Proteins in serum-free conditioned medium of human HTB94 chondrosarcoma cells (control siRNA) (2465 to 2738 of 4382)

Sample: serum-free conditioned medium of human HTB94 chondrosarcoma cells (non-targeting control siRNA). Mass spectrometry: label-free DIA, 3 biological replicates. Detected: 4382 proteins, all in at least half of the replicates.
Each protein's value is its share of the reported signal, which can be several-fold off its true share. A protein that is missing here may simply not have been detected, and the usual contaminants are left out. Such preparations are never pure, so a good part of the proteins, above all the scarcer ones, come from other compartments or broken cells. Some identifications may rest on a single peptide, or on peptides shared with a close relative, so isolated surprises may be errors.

| symbol | share (ppm) | detected in |
| --- | --- | --- |
| DNAJC13 | 26 | 3/3 |
| LEMD3 | 26 | 3/3 |
| STX8 | 26 | 3/3 |
| RAB21 | 26 | 3/3 |
| ERI3 | 26 | 3/3 |
| RPN1 | 26 | 3/3 |
| SEMA3B | 26 | 3/3 |
| PLAT | 26 | 3/3 |
| CSRP2 | 26 | 3/3 |
| CSNK2A1 | 26 | 3/3 |
| WDR36 | 26 | 3/3 |
| LAMTOR1 | 26 | 3/3 |
| WDR44 | 26 | 3/3 |
| RBM22 | 26 | 3/3 |
| TAX1BP3 | 26 | 3/3 |
| PCBD2 | 26 | 3/3 |
| PAK1IP1 | 26 | 3/3 |
| CAT | 26 | 3/3 |
| MYO7A | 26 | 3/3 |
| EIF2AK2 | 26 | 3/3 |
| TSC22D1 | 26 | 3/3 |
| PPP4R1 | 26 | 3/3 |
| ATG7 | 26 | 3/3 |
| ITSN2 | 26 | 3/3 |
| SGTB | 26 | 3/3 |
| MORF4L2 | 26 | 3/3 |
| CDC42BPB | 26 | 3/3 |
| WDR73 | 26 | 3/3 |
| PHF14 | 26 | 3/3 |
| BIN1 | 26 | 3/3 |
| GXYLT1 | 26 | 3/3 |
| LANCL2 | 26 | 3/3 |
| FHIP2A | 26 | 3/3 |
| PDS5B | 26 | 3/3 |
| ZNF598 | 26 | 3/3 |
| TBC1D23 | 26 | 3/3 |
| NCBP2 | 26 | 3/3 |
| PTX3 | 26 | 3/3 |
| GNAI3 | 26 | 3/3 |
| CDKN2AIP | 26 | 3/3 |
| ZBTB8OS | 26 | 3/3 |
| CARD11 | 26 | 3/3 |
| HACD3 | 26 | 3/3 |
| GALK1 | 26 | 3/3 |
| ABRAXAS2 | 26 | 3/3 |
| MAP2K2 | 26 | 3/3 |
| PSMB8 | 26 | 3/3 |
| TUBB2A | 25 | 3/3 |
| GINS4 | 25 | 3/3 |
| HS1BP3 | 25 | 3/3 |
| GOSR1 | 25 | 3/3 |
| FZD2 | 25 | 3/3 |
| UTP3 | 25 | 3/3 |
| NUP85 | 25 | 3/3 |
| FAM120A | 25 | 3/3 |
| P3H3 | 25 | 2/3 |
| CCDC9B | 25 | 3/3 |
| MIA3 | 25 | 3/3 |
| EPS8L2 | 25 | 3/3 |
| LIMCH1 | 25 | 3/3 |
| TPST2 | 25 | 3/3 |
| CTCF | 25 | 3/3 |
| GTF2B | 25 | 3/3 |
| EPHA2 | 25 | 3/3 |
| ASCC2 | 25 | 3/3 |
| NOP14 | 25 | 3/3 |
| METTL14 | 25 | 3/3 |
| SERPINA3 | 25 | 3/3 |
| CCS | 25 | 3/3 |
| TST | 25 | 3/3 |
| TOP2A | 25 | 3/3 |
| PPFIBP1 | 25 | 3/3 |
| CPSF2 | 25 | 3/3 |
| FNBP1L | 25 | 3/3 |
| PTGFRN | 25 | 3/3 |
| DNAJC2 | 25 | 3/3 |
| MPHOSPH10 | 25 | 3/3 |
| MRE11 | 25 | 3/3 |
| MINK1 | 25 | 3/3 |
| NFKB1 | 25 | 3/3 |
| EIF1AD | 25 | 3/3 |
| GDF11 | 25 | 3/3 |
| WDR4 | 25 | 3/3 |
| SUMF2 | 25 | 3/3 |
| TSEN15 | 25 | 3/3 |
| MYO1C | 25 | 3/3 |
| OSBPL9 | 25 | 3/3 |
| GOLGB1 | 25 | 3/3 |
| PPM1B | 25 | 3/3 |
| URI1 | 25 | 3/3 |
| EPS8 | 24 | 3/3 |
| SCRN2 | 24 | 3/3 |
| C1QL1 | 24 | 3/3 |
| PLCG1 | 24 | 3/3 |
| HSDL2 | 24 | 3/3 |
| CAMK2G | 24 | 3/3 |
| ABHD10 | 24 | 3/3 |
| MAPKAPK3 | 24 | 3/3 |
| RBM28 | 24 | 3/3 |
| GAN | 24 | 3/3 |
| VDAC2 | 24 | 3/3 |
| LDLRAD3 | 24 | 3/3 |
| PRPF6 | 24 | 3/3 |
| NME7 | 24 | 3/3 |
| RAB10 | 24 | 3/3 |
| PYCR2 | 24 | 3/3 |
| RHOC | 24 | 3/3 |
| STAM2 | 24 | 3/3 |
| JAG1 | 24 | 3/3 |
| HSP90AA4P | 24 | 3/3 |
| FBXO22 | 24 | 3/3 |
| TFCP2 | 24 | 3/3 |
| TERF2IP | 24 | 3/3 |
| STX10 | 24 | 3/3 |
| PPP1R13L | 24 | 3/3 |
| LRRC40 | 24 | 3/3 |
| TNFSF15 | 24 | 3/3 |
| POMGNT1 | 24 | 3/3 |
| HAGH | 24 | 3/3 |
| YY1 | 24 | 3/3 |
| RPRD1A | 24 | 3/3 |
| BIRC6 | 24 | 3/3 |
| A0A1B0GUL7 | 24 | 3/3 |
| LPXN | 24 | 3/3 |
| ECE1 | 24 | 3/3 |
| PCYT2 | 24 | 3/3 |
| PSMB9 | 23 | 3/3 |
| RAB8A | 23 | 3/3 |
| GOLIM4 | 23 | 3/3 |
| THBS4 | 23 | 3/3 |
| ZNF768 | 23 | 3/3 |
| ELOF1 | 23 | 3/3 |
| PLP2 | 23 | 3/3 |
| SCYL2 | 23 | 3/3 |
| ACSS2 | 23 | 3/3 |
| EFL1 | 23 | 3/3 |
| CNTNAP3B/CNTNAP3 | 23 | 3/3 |
| RBM4 | 23 | 3/3 |
| SMAD4 | 23 | 3/3 |
| VPS13C | 23 | 3/3 |
| WASH3P/WASH2P | 23 | 2/3 |
| DHX30 | 23 | 3/3 |
| ATP6V1F | 23 | 3/3 |
| MDP1 | 23 | 3/3 |
| SMTN | 23 | 3/3 |
| ATG16L1 | 23 | 3/3 |
| PCID2 | 23 | 3/3 |
| CUX1 | 23 | 3/3 |
| TOR1A | 23 | 3/3 |
| NOTCH2 | 23 | 3/3 |
| NMI | 23 | 3/3 |
| PDHA1 | 23 | 3/3 |
| TRNT1 | 23 | 3/3 |
| ANG | 23 | 3/3 |
| TJP2 | 23 | 3/3 |
| NUDCD2 | 23 | 3/3 |
| ANAPC4 | 23 | 3/3 |
| IFI35 | 23 | 3/3 |
| UBAP2 | 23 | 3/3 |
| TOLLIP | 23 | 3/3 |
| PUS7 | 23 | 3/3 |
| CLASP1 | 23 | 3/3 |
| RPF2 | 23 | 3/3 |
| ERCC3 | 23 | 3/3 |
| PTTG1IP | 23 | 2/3 |
| ESF1 | 23 | 3/3 |
| MOB1B/MOB1A | 23 | 3/3 |
| TNKS1BP1 | 23 | 3/3 |
| HLA-B | 23 | 3/3 |
| RSF1 | 23 | 3/3 |
| INHBE | 23 | 3/3 |
| ISY1 | 23 | 3/3 |
| EIF2B2 | 23 | 3/3 |
| SEC16A | 23 | 3/3 |
| CELF1 | 23 | 3/3 |
| ZNF579 | 23 | 3/3 |
| RRP15 | 23 | 3/3 |
| NHP2 | 23 | 3/3 |
| CHMP2A | 23 | 3/3 |
| ACBD5 | 23 | 3/3 |
| UBA5 | 23 | 3/3 |
| RTF2 | 22 | 3/3 |
| MTA1 | 22 | 3/3 |
| SRSF5 | 22 | 3/3 |
| ADGRL1 | 22 | 3/3 |
| CHAF1B | 22 | 3/3 |
| ELAC2 | 22 | 3/3 |
| RANBP6 | 22 | 3/3 |
| C8orf82 | 22 | 3/3 |
| ZCCHC8 | 22 | 3/3 |
| RAB3A | 22 | 3/3 |
| UBE3C | 22 | 3/3 |
| USP24 | 22 | 3/3 |
| EFNB1 | 22 | 3/3 |
| KIF23 | 22 | 3/3 |
| PEF1 | 22 | 3/3 |
| LUZP1 | 22 | 3/3 |
| FKBP2 | 22 | 3/3 |
| MGAT1 | 22 | 3/3 |
| ISOC1 | 22 | 3/3 |
| MED20 | 22 | 3/3 |
| SEC61B | 22 | 3/3 |
| NDST1 | 22 | 3/3 |
| CD70 | 22 | 3/3 |
| ITGB5 | 22 | 3/3 |
| IFI16 | 22 | 3/3 |
| FAM120B | 22 | 3/3 |
| DMKN | 22 | 3/3 |
| MAN1A2 | 22 | 3/3 |
| RPP40 | 22 | 3/3 |
| MMUT | 22 | 3/3 |
| SRSF4 | 22 | 3/3 |
| MTMR6 | 22 | 3/3 |
| DDRGK1 | 22 | 3/3 |
| RRP1B | 22 | 3/3 |
| SHOC2 | 22 | 3/3 |
| SIRT6 | 22 | 3/3 |
| GCSH | 22 | 3/3 |
| POLR2J | 22 | 3/3 |
| BMP4 | 22 | 3/3 |
| SVIL | 22 | 3/3 |
| IL10RB | 22 | 3/3 |
| DVL2 | 22 | 3/3 |
| BAG5 | 22 | 3/3 |
| MRPL49 | 22 | 3/3 |
| TNFAIP2 | 22 | 3/3 |
| IRF2BP1 | 22 | 3/3 |
| CC2D1B | 22 | 3/3 |
| SZRD1 | 22 | 3/3 |
| TPST1 | 22 | 3/3 |
| IPO11 | 22 | 3/3 |
| RAB23 | 22 | 3/3 |
| NEGR1 | 22 | 3/3 |
| ATP5PF | 22 | 2/3 |
| CARS2 | 22 | 3/3 |
| MEF2D | 21 | 3/3 |
| UTP15 | 21 | 3/3 |
| CD99L2 | 21 | 3/3 |
| MAK16 | 21 | 3/3 |
| GOLGA2 | 21 | 3/3 |
| RFC5 | 21 | 3/3 |
| SNAPIN | 21 | 3/3 |
| IFRD1 | 21 | 3/3 |
| GCC2 | 21 | 3/3 |
| CHLSN | 21 | 3/3 |
| HMGCL | 21 | 3/3 |
| NFS1 | 21 | 3/3 |
| ATF6B | 21 | 2/3 |
| SORBS2 | 21 | 3/3 |
| ZFP91 | 21 | 3/3 |
| WNT5B | 21 | 3/3 |
| AGFG1 | 21 | 3/3 |
| POLR2C | 21 | 3/3 |
| ATXN2 | 21 | 3/3 |
| NCK1 | 21 | 3/3 |
| LIG1 | 21 | 3/3 |
| GSTZ1 | 21 | 3/3 |
| POLD1 | 21 | 3/3 |
| ATP2A2 | 21 | 3/3 |
| IDUA | 21 | 3/3 |
| ABI2 | 21 | 3/3 |
| DHPS | 21 | 3/3 |
| LRWD1 | 21 | 3/3 |
| UBQLN2 | 21 | 3/3 |
| ST3GAL2 | 21 | 3/3 |
| HYI | 21 | 3/3 |
| VNN1 | 21 | 3/3 |
| RALYL | 21 | 3/3 |
| IGLL5 | 21 | 3/3 |
| PRPF31 | 21 | 3/3 |
| SEMA6B | 21 | 3/3 |
| REPS1 | 21 | 3/3 |
| EXOC5 | 21 | 3/3 |
| ISOC2 | 21 | 3/3 |